Title: Protein abundance in chicken DF-1 fibroblasts infected with infectious bursal disease virus (1 to 360 of 2882)

Chicken DF-1 fibroblasts were infected with the attenuated vaccine strain PBG98 of infectious bursal disease virus (IBDV) at high multiplicity and harvested 8 hours later. IBDV is a birnavirus with a two-segment double-stranded RNA genome that causes an immunosuppressive disease of young chickens. The short infection was chosen to capture early innate responses before cell lysis. Proteins were labelled with SILAC isotopes and analysed by gel fractionation and LC-MS/MS.

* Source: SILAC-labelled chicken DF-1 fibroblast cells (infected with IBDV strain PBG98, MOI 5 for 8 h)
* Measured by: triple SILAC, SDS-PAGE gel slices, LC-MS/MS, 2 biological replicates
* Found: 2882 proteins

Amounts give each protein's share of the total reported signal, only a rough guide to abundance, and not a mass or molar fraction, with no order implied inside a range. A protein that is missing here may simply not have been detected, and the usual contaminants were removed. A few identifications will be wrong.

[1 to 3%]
* ACTG1 – Actin, cytoplasmic 2
* ANXA2 – Annexin A2
* EEF1A – Elongation factor 1-alpha 1
* EEF2 – Elongation factor 2
* ENO1 – Alpha-enolase
* GAPDH – Glyceraldehyde-3-phosphate dehydrogenase
* HSP90AA1 – Heat shock protein HSP 90-alpha
* HSPA5 – Endoplasmic reticulum chaperone BiP
* HSPA8 – Heat shock cognate 71 kDa protein
* LDHA – L-lactate dehydrogenase A chain
* MYH9 – Myosin-9
* NP_001041541.2 – vimentin
* NP_001074329.2 – tubulin beta-3 chain
* NP_001193425.1 – fructose-bisphosphate aldolase C
* PDIA3 – Protein disulfide-isomerase A3
* PKM – Pyruvate kinase PKM
* PRDX1 – Peroxiredoxin-1
* TUBA1A – Tubulin alpha-1A chain
* XP_040512974.1 – neuroblast differentiation-associated protein AHNAK isoform X22
* XP_046755718.1 – filamin-B isoform X3

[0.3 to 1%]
* ANXA5 – Annexin A5
* ANXA6 – Annexin A6
* ATP5F1B – ATP synthase F(1) complex catalytic subunit beta, mitochondrial
* CG-1B – Beta-galactoside-binding lectin
* DSTN – Destrin
* EIF4A2 – Eukaryotic initiation factor 4A-II
* GOT2 – Aspartate aminotransferase, mitochondrial
* HSP90B1 – Endoplasmin
* HSPD1 – 60 kDa heat shock protein, mitochondrial
* LDHB – L-lactate dehydrogenase B chain
* LMNA – Lamin-A
* NP_001006128.2 – glucose-6-phosphate isomerase
* NP_001007480.1 – large ribosomal subunit protein uL4
* NP_001159798.1 – peptidyl-prolyl cis-trans isomerase A
* NP_001185639.2 – protein disulfide-isomerase precursor
* NP_001376296.1 – moesin
* NP_001384163.1 – elongation factor 1-gamma
* NP_989562.2 – ADP/ATP translocase 3
* NP_989617.3 – ATP synthase subunit alpha, mitochondrial
* NP_989905.1 – filamin-A
* O57535 – Nucleoside diphosphate kinase
* PGAM1 – Phosphoglycerate mutase 1
* PGK – Phosphoglycerate kinase
* RPS4 – Small ribosomal subunit protein eS4
* SERPINH1 – Serpin H1
* VCL – Vinculin
* XP_015143281.1 – cytoplasmic dynein 1 heavy chain 1
* XP_025000347.1 – transitional endoplasmic reticulum ATPase isoform X2
* XP_040551957.2 – plectin isoform X1
* XP_040554736.1 – plastin-3 isoform X2
* XP_413959.4 – ras GTPase-activating-like protein IQGAP1
* XP_414333.2 – transketolase
* XP_415765.4 – malate dehydrogenase, mitochondrial isoform X1
* XP_416309.5 – cytoskeleton-associated protein 4
* YWHAE – 14-3-3 protein epsilon

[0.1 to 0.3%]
* ACTN1 – Alpha-actinin-1
* ASNS – Asparagine synthetase [glutamine-hydrolyzing]
* ATIC – Bifunctional purine biosynthesis protein ATIC
* CCT6 – T-complex protein 1 subunit zeta
* CCT8 – T-complex protein 1 subunit theta
* DPYSL2 – Dihydropyrimidinase-related protein 2
* EEF1B – Elongation factor 1-beta
* FABP7 – Fatty acid-binding protein, brain
* HSPA9 – Stress-70 protein, mitochondrial
* LMNB2 – Lamin-B2
* NCL – Nucleolin
* NPM1 – Nucleophosmin
* NP_001006241.1 – large ribosomal subunit protein uL3
* NP_001006250.2 – peptidyl-prolyl cis-trans isomerase FKBP4
* NP_001006370.2 – protein disulfide-isomerase A4 precursor
* NP_001006398.2 – bifunctional glutamate/proline--tRNA ligase
* NP_001006405.1 – T-complex protein 1 subunit alpha
* NP_001006473.2 – ribonuclease inhibitor
* NP_001010842.2 – heat shock protein beta-9
* NP_001012551.1 – T-complex protein 1 subunit beta
* NP_001012581.1 – T-complex protein 1 subunit epsilon
* NP_001012952.1 – 26S proteasome non-ATPase regulatory subunit 2
* NP_001025754.1 – lysine--tRNA ligase
* NP_001025791.2 – calnexin precursor
* NP_001026004.1 – small ribosomal subunit protein uS17
* NP_001026007.2 – small ribosomal subunit protein uS3
* NP_001026712.2 – T-complex protein 1 subunit eta
* NP_001026768.2 – polyadenylate-binding protein 1
* NP_001073586.1 – clathrin heavy chain 1
* NP_001075886.1 – small ribosomal subunit protein eS1
* NP_001170800.3 – LIM and SH3 domain protein 1
* NP_001239055.1 – small ribosomal subunit protein eS8
* NP_001264093.1 – small ribosomal subunit protein uS5
* NP_001264657.1 – large ribosomal subunit protein uL2
* NP_001292069.1 – tubulin alpha-5 chain
* NP_001383304.1 – glycine--tRNA ligase
* NP_001383395.1 – glutamate dehydrogenase 1, mitochondrial
* NP_001383530.1 – farnesyl pyrophosphate synthase
* NP_989960.1 – aldo-keto reductase family 1 member B10
* NP_990158.1 – probable ATP-dependent RNA helicase DDX5
* NP_990398.1 – 10 kDa heat shock protein, mitochondrial
* NP_990486.3 – fatty acid synthase
* NP_996761.1 – T-complex protein 1 subunit delta
* NUDT16L1 – Tudor-interacting repair regulator protein
* P08106 – Heat shock 70 kDa protein
* RACK1 – Small ribosomal subunit protein RACK1
* RAN – GTP-binding nuclear protein Ran
* RPL13 – Large ribosomal subunit protein eL13
* RPL7 – Large ribosomal subunit protein uL30
* RPL7A – Large ribosomal subunit protein eL8
* RPLP0 – Large ribosomal subunit protein uL10
* RPS27A/UBB – Ubiquitin-ribosomal protein eS31 fusion protein
* RPSA – Small ribosomal subunit protein uS2
* TAGLN – Transgelin
* TLN1 – Talin-1
* TPI1 – Triosephosphate isomerase
* WDR1 – WD repeat-containing protein 1
* XP_001231210.4 – tubulin beta-1 chain-like
* XP_003642878.2 – peptidyl-prolyl cis-trans isomerase FKBP10 isoform X1
* XP_004941218.2 – septin-11 isoform X1
* XP_015137057.1 – 60S ribosomal protein L15 isoform X1
* XP_015145101.2 – lupus La protein isoform X1
* XP_015149473.1 – dihydropyrimidinase-related protein 3 isoform X1
* XP_015153803.2 – T-complex protein 1 subunit gamma
* XP_015154960.2 – puromycin-sensitive aminopeptidase
* XP_015155794.1 – proliferation-associated protein 2G4 isoform X1
* XP_024999416.1 – transgelin-2 isoform X1
* XP_024999699.3 – glutathione S-transferase 2-like isoform X1
* XP_025001564.2 – calreticulin
* XP_040505403.1 – myosin-10 isoform X4
* XP_040509007.1 – ATP-citrate synthase isoform X4
* XP_040511080.1 – stress-induced-phosphoprotein 1 isoform X1
* XP_040513251.1 – ubiquitin-like modifier-activating enzyme 1 isoform X1, partial
* XP_040557263.1 – protein AHNAK2 isoform X2
* XP_040559086.1 – delta-1-pyrroline-5-carboxylate synthase isoform X4
* XP_046755365.1 – alanine--tRNA ligase, cytoplasmic isoform X1
* XP_046757011.1 – 60S ribosomal protein L6 isoform X2
* XP_046757620.1 – gelsolin isoform X5
* XP_046760415.1 – importin subunit beta-1
* XP_046760953.1 – poly(rC)-binding protein 2 isoform X4
* XP_046762060.1 – heterogeneous nuclear ribonucleoprotein K isoform X4
* XP_046765321.1 – rab GDP dissociation inhibitor beta isoform X1
* XP_046782984.1 – elongation factor 1-delta isoform X7
* XP_046794513.1 – cathepsin B isoform X1
* XP_046794861.1 – heterogeneous nuclear ribonucleoprotein Q isoform X1
* XP_046798676.1 – voltage-dependent anion-selective channel protein 2 isoform X1
* XP_416113.1 – 40S ribosomal protein S16
* XP_417331.5 – adenosylhomocysteinase
* XP_417389.3 – exportin-2
* XP_418020.1 – 60S ribosomal protein L10a isoform X1
* XP_419952.2 – protein disulfide-isomerase A6
* XP_421787.4 – eukaryotic translation initiation factor 3 subunit A
* YWHAB – 14-3-3 protein beta/alpha
* YWHAQ – 14-3-3 protein theta
* YWHAZ – 14-3-3 protein zeta

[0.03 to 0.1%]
* ACTR2 – Actin-related protein 2
* ACTR3 – Actin-related protein 3
* AKR1A1 – Aldo-keto reductase family 1 member A1
* ANP32B – Acidic leucine-rich nuclear phosphoprotein 32 family member B
* ARCN1 – Coatomer subunit delta
* ATP1A1 – Sodium/potassium-transporting ATPase subunit alpha-1
* CAPZB – F-actin-capping protein subunit beta isoforms 1 and 2
* CDK1 – Cyclin-dependent kinase 1
* CFL2 – Cofilin-2
* CMPK – UMP-CMP kinase
* COPB1 – Coatomer subunit beta
* CSNK2A1 – Casein kinase II subunit alpha
* CTSD – Cathepsin D
* EIF2S1 – Eukaryotic translation initiation factor 2 subunit 1
* EIF2S3 – Eukaryotic translation initiation factor 2 subunit 3
* EIF3E – Eukaryotic translation initiation factor 3 subunit E
* EIF3L – Eukaryotic translation initiation factor 3 subunit L
* EIF5A2 – Eukaryotic translation initiation factor 5A-2
* FN1 – Fibronectin
* GNAI2 – Guanine nucleotide-binding protein G(i) subunit alpha-2
* GSTM2 – Glutathione S-transferase 2
* HMGB1 – High mobility group protein B1
* HPGDS – Hematopoietic prostaglandin D synthase
* HSPB1 – Heat shock protein beta-1
* LPP – Lipoma-preferred partner homolog
* MDH1 – Malate dehydrogenase, cytoplasmic
* MYO1C – Unconventional myosin-Ic
* NP_001005842.2 – vacuolar protein sorting-associated protein 35
* NP_001006136.2 – complex I assembly factor ACAD9, mitochondrial
* NP_001006138.2 – ruvB-like 1
* NP_001006150.1 – ras GTPase-activating protein-binding protein 1
* NP_001006225.1 – 26S proteasome regulatory subunit 7
* NP_001006288.2 – dolichyl-diphosphooligosaccharide--protein glycosyltransferase subunit 2 precursor
* NP_001006296.2 – vesicle-associated membrane protein-associated protein B/C
* NP_001006303.1 – 6-phosphogluconate dehydrogenase, decarboxylating
* NP_001006352.2 – ADP-ribosylation factor 1
* NP_001006374.2 – thioredoxin domain-containing protein 5 precursor
* NP_001006382.1 – fumarate hydratase, mitochondrial isoform a
* NP_001006385.2 – cytosolic non-specific dipeptidase
* NP_001006410.2 – prolyl endopeptidase
* NP_001006491.1 – proteasome subunit alpha type-3
* NP_001006528.2 – aspartate--tRNA ligase, cytoplasmic
* NP_001007949.1 – alpha-centractin
* NP_001012569.1 – ras-related protein Rab-11B
* NP_001012594.2 – heat shock 70 kDa protein 4L
* NP_001012800.2 – glutaminyl-tRNA synthetase
* NP_001019627.1 – vesicle-fusing ATPase isoform 3
* NP_001025768.2 – coatomer subunit gamma-1
* NP_001025772.1 – inosine-5-monophosphate dehydrogenase 2
* NP_001025862.2 – protein SET
* NP_001025971.1 – ATP-dependent RNA helicase DDX3X
* NP_001026008.2 – ribonucleoside-diphosphate reductase large subunit
* NP_001026014.2 – serine/arginine-rich splicing factor 6
* NP_001026100.1 – large ribosomal subunit protein eL19
* NP_001026103.1 – heterogeneous nuclear ribonucleoprotein M
* NP_001026211.2 – EH domain-containing protein 3
* NP_001026348.2 – transaldolase
* NP_001026533.1 – 26S proteasome non-ATPase regulatory subunit 3
* NP_001026563.1 – serine--tRNA ligase, cytoplasmic
* NP_001026576.2 – coatomer subunit alpha
* NP_001026578.1 – proteasome subunit alpha type-5
* NP_001026770.2 – isocitrate dehydrogenase
* NP_001034343.2 – integrin beta-1 precursor
* NP_001161480.1 – dolichyl-diphosphooligosaccharide--protein glycosyltransferase 48 kDa subunit precursor
* NP_001171206.1 – prohibitin 1
* NP_001182725.2 – NADPH--cytochrome P450 reductase
* NP_001244213.1 – actin-related protein 2/3 complex subunit 4
* NP_001244262.1 – large ribosomal subunit protein uL6
* NP_001244275.2 – ribosome-binding protein 1
* NP_001263232.1 – nascent polypeptide-associated complex subunit alpha
* NP_001264304.2 – glutathione S-transferase omega-1
* NP_001264372.1 – proteasome subunit alpha type-6
* NP_001264514.2 – enoyl-CoA delta isomerase 1, mitochondrial
* NP_001264548.1 – NAD(P)H dehydrogenase [quinone] 1 isoform 1
* NP_001264592.1 – large ribosomal subunit protein uL15
* NP_001264608.1 – large ribosomal subunit protein uL11
* NP_001264828.1 – aldo-keto reductase family 1, member B10 (aldose reductase)
* NP_001277063.1 – exportin-1
* NP_001292117.1 – large ribosomal subunit protein uL5
* NP_001308526.1 – large ribosomal subunit protein eL24
* NP_001338969.1 – tropomyosin alpha-3 chain isoform c
* NP_001383081.1 – peptidyl-prolyl cis-trans isomerase B precursor
* NP_001383412.1 – dolichyl-diphosphooligosaccharide--protein glycosyltransferase subunit 1 precursor
* NP_001383421.1 – N(G),N(G)-dimethylarginine dimethylaminohydrolase 1
* NP_001383933.1 – eukaryotic translation initiation factor 5A-1
* NP_001384044.1 – leukotriene A-4 hydrolase isoform 2
* NP_001384343.1 – caveolae-associated protein 1
* NP_001384851.1 – cytochrome b5 reductase 3
* NP_989432.2 – hexokinase-1
* NP_989481.1 – mitogen-activated protein kinase 1
* NP_989519.2 – aconitate hydratase, mitochondrial
* NP_989745.2 – Y-box-binding protein 1
* NP_989972.1 – peptidyl-prolyl cis-trans isomerase FKBP3
* NP_990178.3 – peptidyl-prolyl cis-trans isomerase FKBP9 precursor
* NP_990216.1 – ezrin
* NP_990348.1 – ras-related C3 botulinum toxin substrate 1
* NP_990441.1 – DNA topoisomerase 1
* NP_996789.2 – annexin A1
* NSFL1C – NSFL1 cofactor p47
* P00789 – Calpain-1 catalytic subunit
* P08284 – Histone H1.01
* P09653 – Tubulin beta-5 chain
* P24032 – Myosin regulatory light chain 2, smooth muscle minor isoform
* PCNA – Proliferating cell nuclear antigen
* PHB2 – Prohibitin-2
* PRDX6 – Peroxiredoxin-6
* PRPS2 – Ribose-phosphate pyrophosphokinase 2
* PSMA1 – Proteasome subunit alpha type-1
* PSMA7 – Proteasome subunit alpha type-7
* PSMB5 – Proteasome subunit beta type-5
* PSMC1 – 26S proteasome regulatory subunit 4
* PSMD1 – 26S proteasome non-ATPase regulatory subunit 1
* PSMD13 – 26S proteasome non-ATPase regulatory subunit 13
* RAB2A – Ras-related protein Rab-2A
* RAB5C – Ras-related protein Rab-5C
* RAB6A – Ras-related protein Rab-6A
* RARS1 – Arginine--tRNA ligase, cytoplasmic
* RBBP4 – Histone-binding protein RBBP4
* RPL22 – Large ribosomal subunit protein eL22
* RPL27 – Large ribosomal subunit protein eL27
* RPL5 – Large ribosomal subunit protein uL18
* RPS12 – Small ribosomal subunit protein eS12
* RPS13 – Small ribosomal subunit protein uS15
* RPS6 – Small ribosomal subunit protein eS6
* SRSF1 – Serine/arginine-rich splicing factor 1
* STRAP – Serine-threonine kinase receptor-associated protein
* TPT1 – Translationally-controlled tumor protein homolog
* TXN – Thioredoxin
* VAC14 – Protein VAC14 homolog
* XP_001234903.4 – leucine-rich PPR motif-containing protein, mitochondrial
* XP_001236782.2 – ubiquitin thioesterase OTUB1
* XP_003641442.3 – importin-7 isoform X1
* XP_004937637.1 – nucleosome assembly protein 1-like 1 isoform X3
* XP_004945343.1 – 40S ribosomal protein S15a isoform X2
* XP_015128130.1 – serine/threonine-protein phosphatase PP1-alpha catalytic subunit
* XP_015128617.4 – 3-hydroxyacyl-CoA dehydrogenase type-2 isoform X1
* XP_015128736.1 – macrophage-capping protein
* XP_015134364.1 – proteasome subunit alpha type-4 isoform X1
* XP_015136785.1 – catenin beta-1 isoform X2
* XP_015137034.1 – septin-7 isoform X5
* XP_015138221.1 – 60S ribosomal protein L18a
* XP_015138332.1 – cullin-associated NEDD8-dissociated protein 1
* XP_015138831.1 – reticulon-4 isoform X7
* XP_015139110.2 – heat shock cognate protein HSP 90-beta isoform X1
* XP_015139477.1 – heterogeneous nuclear ribonucleoprotein U
* XP_015140578.2 – trifunctional enzyme subunit alpha, mitochondrial isoform X1
* XP_015141727.1 – aldo-keto reductase family 1 member B1
* XP_015142791.2 – kinectin isoform X1
* XP_015145579.2 – tubulin alpha-4A chain
* XP_015148176.1 – 26S proteasome non-ATPase regulatory subunit 7 isoform X1
* XP_015149238.1 – heterogeneous nuclear ribonucleoprotein A/B isoform X2
* XP_015149252.1 – ATP synthase subunit gamma, mitochondrial isoform X1
* XP_015149271.1 – 40S ribosomal protein S14 isoform X1
* XP_015150910.1 – rho GDP-dissociation inhibitor 1 isoform X1
* XP_015151889.2 – microtubule-associated protein RP/EB family member 1 isoform X1
* XP_015154772.1 – 26S proteasome non-ATPase regulatory subunit 11 isoform X3
* XP_015155615.1 – regulator of nonsense transcripts 1 isoform X2
* XP_015155774.1 – citrate synthase, mitochondrial isoform X2
* XP_015155790.1 – myosin light polypeptide 6 isoform X1
* XP_024997825.2 – complement component 1 Q subcomponent-binding protein, mitochondrial isoform X1
* XP_025009881.1 – acidic leucine-rich nuclear phosphoprotein 32 family member A isoform X6
* XP_025010588.1 – 60S ribosomal protein L26 isoform X1
* XP_040507707.1 – splicing factor, proline- and glutamine-rich isoform X2
* XP_040508505.1 – protein S100-A4-like isoform X1
* XP_040508988.1 – integrin alpha-3 isoform X3
* XP_040512569.1 – calumenin isoform X1
* XP_040512782.1 – fructose-bisphosphate aldolase A
* XP_040538862.1 – programmed cell death 6-interacting protein isoform X3
* XP_040542081.1 – ATP-dependent 6-phosphofructokinase, platelet type isoform X4
* XP_040551572.1 – plectin-like isoform X18
* XP_040553381.1 – glutathione S-transferase isoform X1
* XP_040554915.1 – PDZ and LIM domain protein 5 isoform X2
* XP_040559026.1 – myoferlin isoform X5
* XP_040559567.1 – heterogeneous nuclear ribonucleoprotein A3 isoform X11
* XP_040561408.1 – vigilin isoform X1
* XP_046754787.1 – eukaryotic translation initiation factor 4 gamma 1 isoform X1
* XP_046755966.1 – ras-related protein Rab-7a isoform X1
* XP_046756047.1 – isoleucine--tRNA ligase, cytoplasmic isoform X2
* XP_046756227.1 – heterogeneous nuclear ribonucleoprotein H isoform X1
* XP_046756950.1 – eukaryotic translation initiation factor 3 subunit B
* XP_046757991.1 – importin subunit alpha-1 isoform X1
* XP_046758587.1 – cytospin-B isoform X4
* XP_046759404.1 – annexin A4
* XP_046759565.1 – adenylyl cyclase-associated protein 1 isoform X3
* XP_046760914.1 – heterogeneous nuclear ribonucleoprotein A1 isoform X5
* XP_046761095.1 – 60S ribosomal protein L17 isoform X2
* XP_046779011.1 – heterogeneous nuclear ribonucleoproteins A2/B1 isoform X8
* XP_046795097.1 – 40S ribosomal protein S7
* XP_046797793.1 – eukaryotic translation initiation factor 5 isoform X1
* XP_046798271.1 – stromal interaction molecule 1 isoform X10
* XP_046799824.1 – isocitrate dehydrogenase
* XP_414416.2 – 26S proteasome non-ATPase regulatory subunit 6
* XP_414513.1 – catenin alpha-1
* XP_416513.2 – ubiquitin carboxyl-terminal hydrolase 5 isoform X2
* XP_416800.2 – peroxiredoxin-4 isoform X2
* XP_416978.5 – importin-5
* XP_417093.3 – dolichyl-phosphate beta-glucosyltransferase isoform X1
* XP_417127.1 – 60S ribosomal protein L21 isoform X1
* XP_417486.2 – probable aminopeptidase NPEPL1
* XP_417628.3 – aflatoxin B1 aldehyde reductase member 2
* XP_418574.1 – kinesin-1 heavy chain isoform X1
* XP_421423.2 – dehydrogenase/reductase SDR family member 7
* XP_422248.5 – 4-trimethylaminobutyraldehyde dehydrogenase
* XP_422654.1 – septin-2
* XP_424048.3 – thimet oligopeptidase
* XP_426283.3 – peptidyl-prolyl cis-trans isomerase D
* XP_426543.4 – thioredoxin-dependent peroxide reductase, mitochondrial isoform X1
* XP_426598.2 – actin-related protein 2/3 complex subunit 2
* XP_428540.3 – 40S ribosomal protein S20
* YWHAG – 14-3-3 protein gamma

As in uninfected fibroblasts, the top ranks are dominated by cytoskeletal proteins and glycolytic enzymes. The interferon-responsive transcription factor STAT1 is quantified, but it ranks far below these housekeeping proteins. Actin isoforms share most peptides, so the muscle actin label at the top is likely an assignment of shared peptides.